**LOC100803418 – Spermidine hydroxycinnamoyl transferase, Glycine max**

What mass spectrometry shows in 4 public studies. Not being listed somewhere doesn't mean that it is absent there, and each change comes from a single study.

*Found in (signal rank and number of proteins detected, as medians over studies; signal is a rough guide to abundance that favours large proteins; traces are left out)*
root [#500 of 5500 (1 study)]
leaf [#660 of 4500 (2 studies, 630 to 690)]
radicle [#920 of 3100 (1 study)]